Title: LOC100814656 (Fibrillarin) in Glycine max [K7LRU2]

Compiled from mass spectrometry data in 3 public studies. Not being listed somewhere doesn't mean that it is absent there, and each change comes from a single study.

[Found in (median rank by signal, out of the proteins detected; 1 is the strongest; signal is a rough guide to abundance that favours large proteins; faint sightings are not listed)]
- leaf — rank 910 of 7200 (1 study)
- tofu — rank 900 of 1300 (1 study)
- radicle — rank 1600 of 3100 (1 study)